**Proteins in the disome sucrose-gradient fraction from unstressed Saccharomyces cerevisiae (1 to 231 of 925)**

Formaldehyde-fixed cytoplasmic extracts of exponentially growing BY4741 yeast were separated on sucrose gradients. The fraction following the monosome peak was collected; it holds mRNAs carrying about two ribosomes. Proteins were identified and quantified by label-free mass spectrometry.

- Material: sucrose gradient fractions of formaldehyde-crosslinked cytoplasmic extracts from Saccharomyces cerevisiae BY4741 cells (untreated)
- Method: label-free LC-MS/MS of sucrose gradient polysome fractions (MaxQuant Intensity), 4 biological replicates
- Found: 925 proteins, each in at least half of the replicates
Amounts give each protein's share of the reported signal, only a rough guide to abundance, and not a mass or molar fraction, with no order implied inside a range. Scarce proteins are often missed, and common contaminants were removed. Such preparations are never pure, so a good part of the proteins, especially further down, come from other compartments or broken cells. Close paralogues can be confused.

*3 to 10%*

| Gene | Accession | Annotated in |
| --- | --- | --- |
| RPS3 | P05750 | cytoplasm |

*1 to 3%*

| Gene | Accession | Annotated in |
| --- | --- | --- |
| ADH1 | P00330 | cytoplasm |
| ASC1 | P38011 | cytoplasm |
| CDC19 | P00549 |  |
| EFT1 | P32324 | cytoplasm |
| ENO2 | P00925 | cytoplasm |
| PAB1 | P04147 | cytoplasm and nucleus |
| PDC1 | P06169 | cytoplasm and nucleus |
| PGK1 | P00560 | cytoplasm and mitochondrion |
| RPL11B/RPL11A | Q3E757 | cytoplasm and nucleus |
| RPL12B/RPL12A | P0CX54 | cytoplasm |
| RPL20B/RPL20A | P0CX24 | cytoplasm |
| RPL23B/RPL23A | P0CX42 | cytoplasm |
| RPL25 | P04456 | cytoplasm |
| RPL27A/RPL27B | P0C2H6 | cytoplasm |
| RPL2B/RPL2A | P0CX46 | cytoplasm |
| RPL3 | P14126 | cytoplasm |
| RPL30 | P14120 | cytoplasm |
| RPP0 | P05317 | cytoplasm |
| RPS11B/RPS11A | P0CX48 | cytoplasm |
| RPS13 | P05756 | cytoplasm |
| RPS18B/RPS18A | P0CX56 | cytoplasm |
| RPS20 | P38701 | cytoplasm |
| RPS24B/RPS24A | P0CX32 | cytoplasm |
| RPS5 | P26783 | cytoplasm |
| RPS6B/RPS6A | P0CX38 | cytoplasm and nucleus |
| RPS8B/RPS8A | P0CX40 | cytoplasm |
| SSZ1 | P38788 | cytoplasm |
| TEF1 | P02994 | cytoplasm and cytoskeleton |

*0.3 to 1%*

| Gene name | Accession | Annotated in |
| --- | --- | --- |
| ACT1 | P60010 | cytoplasm and cytoskeleton |
| ADE3 | P07245 | cytoplasm and nucleus |
| AHP1 | P38013 | cytoplasm |
| ALD6 | P54115 | cytoplasm |
| FAS1 | P07149 |  |
| FAS2 | P19097 |  |
| FBA1 | P14540 |  |
| GPM1 | P00950 | cytoplasm and mitochondrion |
| IMD4 | P50094 | cytoplasm |
| MET6 | P05694 |  |
| OLA1 | P38219 | cytoplasm |
| PGI1 | P12709 | cytoplasm and cytosol |
| RPL10 | P41805 | cytoplasm |
| RPL16A | P26784 | cytoplasm |
| RPL16B | P26785 | cytoplasm |
| RPL18B/RPL18A | P0CX50 | cytoplasm |
| RPL19B/RPL19A | P0CX83 | cytoplasm |
| RPL1B/RPL1A | P0CX44 | cytoplasm |
| RPL28 | P02406 | cytoplasm |
| RPL35B/RPL35A | P0CX85 | cytoplasm |
| RPL43B/RPL43A | P0CX26 | cytoplasm |
| RPL5 | P26321 | cytoplasm and nucleus |
| RPL9A | P05738 | cytoplasm |
| RPS12 | P48589 | cytoplasm |
| RPS15 | Q01855 | cytoplasm |
| RPS16B/RPS16A | P0CX52 | cytoplasm |
| RPS17B/RPS17A | P14127 | cytoplasm |
| RPS1A | P33442 | cytoplasm |
| RPS1B | P23248 | cytoplasm |
| RPS2 | P25443 | cytoplasm and nucleus |
| RPS22B/RPS22A | Q3E7Y3 | cytoplasm |
| RPS26A/RPS26B | P39938 | cytoplasm |
| RPS27B/RPS27A | P38711 | cytoplasm |
| RPS31/RPL40B/RPL40A/… | P05759 | cytoplasm and nucleus |
| RPS4B/RPS4A | P0CX36 | cytoplasm |
| RPS7A | P26786 | cytoplasm and nucleus |
| RPS7B | P48164 | cytoplasm and nucleus |
| SSB1 | P11484 | cytoplasm |
| SSB2 | P40150 | cytoplasm |
| STM1 | P39015 | cytoplasm and nucleus |
| TIF1 | P10081 | cytoplasm |
| TPI1 | P00942 |  |
| YEF3 | P16521 | cytoplasm and cytosol |
| ZUO1 | P32527 | cytoplasm |

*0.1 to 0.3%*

| Gene name | Protein id | Annotated in |
| --- | --- | --- |
| ACC1 | Q00955 | cytoplasm and endoplasmic reticulum |
| ADO1 | P47143 |  |
| CDC33 | P07260 | cytoplasm and nucleus |
| CLU1 | Q03690 | cytoplasm |
| CPR1 | P14832 | cytoplasm and nucleus |
| DED1 | P06634 | cytoplasm |
| DPS1 | P04802 | cytoplasm |
| EFB1 | P32471 |  |
| EGD2 | P38879 | cytoplasm and nucleus |
| FPR1 | P20081 | cytoplasm and mitochondrion |
| GCD11 | P32481 | cytoplasm and cytosol |
| GND1 | P38720 | cytoplasm |
| HSP60 | P19882 | mitochondrion |
| HXK2 | P04807 |  |
| ILV5 | P06168 | mitochondrion |
| IMD3 | P50095 | cytoplasm |
| MBF1 | O14467 | cytoplasm and nucleus |
| NEW1 | Q08972 | cytoplasm and nucleus |
| NIP1 | P32497 | cytoplasm |
| PDA1 | P16387 | mitochondrion |
| PDB1 | P32473 | mitochondrion |
| PFK1 | P16861 | cytoplasm and mitochondrion |
| PFK2 | P16862 | cytoplasm and mitochondrion |
| PRT1 | P06103 | cytoplasm |
| PSA1 | P41940 | cytoplasm |
| RBG1 | P39729 | cytoplasm |
| RLI1 | Q03195 | cytoplasm and nucleus |
| RPG1 | P38249 | cytoplasm |
| RPL13B | P40212 | cytoplasm |
| RPL22A | P05749 | cytoplasm |
| RPL32 | P38061 | cytoplasm |
| RPL33A | P05744 | cytoplasm |
| RPL34A/RPL34B | P87262 | cytoplasm |
| RPL38 | P49167 | cytoplasm |
| RPL6B | P05739 | cytoplasm |
| RPL7A | P05737 | cytoplasm |
| RPL8B | P29453 | cytoplasm |
| RPP2B | P02400 | cytoplasm |
| RPS23B/RPS23A | P0CX30 | cytoplasm |
| RPS25A/RPS25B | Q3E792 | cytoplasm |
| RPS30B/RPS30A | P0CX34 | cytoplasm |
| RPS9B | P05755 | cytoplasm and nucleus |
| SAH1 | P39954 |  |
| SCP160 | P06105 | endoplasmic reticulum and nucleus |
| SHM1 | P37292 | mitochondrion |
| SHM2 | P37291 | cytoplasm |
| SRO9 | P25567 | cytoplasm |
| SSA2 | P10592 | cytoplasm and secreted |
| SSC1 | P0CS90 | mitochondrion |
| SSE1 | P32589 | cytoplasm |
| TAL1 | P15019 |  |
| TDH3 | P00359 | cytoplasm and mitochondrion |
| TEF4 | P36008 | cytoplasm |
| THS1 | P04801 | cytoplasm |
| TIF34 | P40217 | cytoplasm |
| TIF4631 | P39935 | cytoplasm and p-body |
| TKL1 | P23254 |  |
| TMA19 | P35691 | cytoplasm and cytoskeleton |
| TSA1 | P34760 | cytoplasm |
| URA2 | P07259 | cytoplasm |
| VMA1 | P17255 | vacuole |
| VMA2 | P16140 | vacuole |
| XRN1 | P22147 | cytoplasm and perinuclear region |

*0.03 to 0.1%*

| Gene name | Accession | Annotated in |
| --- | --- | --- |
| ACO1 | P19414 | mitochondrion and cytoplasm |
| ADE17 | P38009 | cytoplasm and cytosol |
| ADE57 | P07244 | cytoplasm |
| ADE6 | P38972 | cytoplasm |
| ADH6 | Q04894 | cytoplasm and nucleus |
| ALA1 | P40825 | cytoplasm and mitochondrion |
| ARB1 | P40024 | cytoplasm and nucleus |
| ARO8 | P53090 | cytoplasm |
| ATP1 | P07251 | mitochondrion |
| ATP2 | P00830 | mitochondrion |
| BFR1 | P38934 |  |
| BMH1 | P29311 |  |
| CAM1 | P29547 | cytoplasm and nucleus |
| CCT7 | P42943 | cytoplasm |
| CCT8 | P47079 | cytoplasm |
| CDC48 | P25694 | microsome and endoplasmic reticulum |
| CDC60 | P26637 | cytoplasm |
| COF1 | Q03048 | cytoplasm and cytoskeleton |
| CYS3 | P31373 | cytoplasm |
| CYS4 | P32582 |  |
| DBP2 | P24783 | cytoplasm and nucleus |
| DED81 | P38707 | cytoplasm and cytosol |
| ENO1 | P00924 | cytoplasm |
| ERG10 | P41338 | cytoplasm and cytosol |
| ERG13 | P54839 |  |
| ETR1 | P38071 | mitochondrion |
| FKS1 | P38631 | mitochondrion and cell membrane |
| FUN12 | P39730 | cytoplasm |
| GCN1 | P33892 | cytoplasm |
| GDH1 | P07262 |  |
| GLN1 | P32288 | cytoplasm |
| GRS1 | P38088 | cytoplasm and mitochondrion |
| GUA1 | P38625 | cytoplasm and cytosol |
| GUK1 | P15454 |  |
| GUS1 | P46655 | cytoplasm and mitochondrion |
| GVP36 | P40531 | Golgi |
| HOM6 | P31116 |  |
| HSC82 | P15108 | cytoplasm and mitochondrion |
| HYP2 | P23301 | cytoplasm |
| ILS1 | P09436 | cytoplasm |
| IPP1 | P00817 | cytoplasm |
| KAP123 | P40069 | cytoplasm and nucleus |
| KRS1 | P15180 | cytoplasm |
| LAT1 | P12695 | mitochondrion |
| LPD1 | P09624 | mitochondrion |
| MAP1 | Q01662 | cytoplasm |
| MAP2 | P38174 | cytoplasm |
| MES1 | P00958 | cytoplasm |
| MIS1 | P09440 | mitochondrion |
| MMF1 | P40185 | mitochondrion |
| NAT1 | P12945 | cytoplasm |
| PMA1/PMA2 | P05030 | cell membrane |
| PMI40 | P29952 | cytoplasm |
| PUB1 | P32588 | cytoplasm and nucleus |
| RPA190 | P10964 | nucleus and nucleolus |
| RPL15A | P05748 | cytoplasm |
| RPL24A | P04449 | cytoplasm |
| RPL24B | P24000 | cytoplasm |
| RPL26B | P53221 | cytoplasm |
| RPL33B | P41056 | cytoplasm |
| RPL6A | Q02326 | cytoplasm |
| RPL8A | P17076 | cytoplasm |
| RPL9B | P51401 | cytoplasm |
| RPP2A | P05319 | cytoplasm |
| RPS0B | P46654 | cytoplasm |
| RPS10A/RPS10B | Q08745 | cytoplasm |
| RPS14A | P06367 | cytoplasm and nucleus |
| RPS28A | Q3E7X9 | cytoplasm |
| RPS29A | P41057 | cytoplasm |
| SAM1 | P10659 |  |
| SBP1 | P10080 | cytoplasm and nucleus |
| SEC21 | P32074 | cytoplasm and Golgi |
| SEC53 | P07283 | cytoplasm |
| SES1 | P07284 | cytoplasm and cytosol |
| SOD1 | P00445 | cytoplasm and mitochondrion |
| SSA1 | P10591 | cytoplasm and secreted |
| SSD1 | P24276 |  |
| SUI2 | P20459 | cytoplasm and cytosol |
| SUI3 | P09064 | cytoplasm and cytosol |
| SUP45 | P12385 | cytoplasm |
| TDH2 | P00358 | cytoplasm |
| THR4 | P16120 |  |
| TIF35 | Q04067 | cytoplasm |
| TIF5 | P38431 |  |
| TRR1 | P29509 | cytoplasm and mitochondrion |
| TSL1 | P38427 | cytoplasm |
| TYS1 | P36421 | cytoplasm and nucleus |
| UGP1 | P32861 |  |
| URA1 | P28272 | cytoplasm |
| VAS1 | P07806 | cytoplasm and mitochondrion |
| VPS1 | P21576 | cytoplasm and cytoskeleton |
| YDR341C | Q05506 | cytoplasm and cytosol |
| YGR054W | P53235 |  |
| YHR020W | P38708 |  |
| YRA1 | Q12159 | nucleus |

Ribosomal proteins dominate, joined by translation factors eEF1A, eEF2 and eEF3. Poly(A)-binding protein PAB1 ranks higher here than in the monosome fraction, consistent with its binding to actively translated mRNAs. The Obg-like ATPase OLA1 and the folate enzyme ADE3 also appear prominently, while glycolytic enzymes are still present, possibly as co-sedimenting material.